**Candida albicans CCJ1 J domain-containing protein**

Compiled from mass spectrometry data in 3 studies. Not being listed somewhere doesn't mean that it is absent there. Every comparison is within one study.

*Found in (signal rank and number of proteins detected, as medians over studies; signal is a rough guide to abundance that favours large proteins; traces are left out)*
cultured cells [no. 1100 of 4300 (1 study)]
bone marrow-derived macrophages (Mus musculus with Candida albicans) [no. 5900 of 9300 (1 study)]

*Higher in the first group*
Spider medium vs YNB minimal medium, in Candida albicans SC5314 cells: 3.1x (n=4)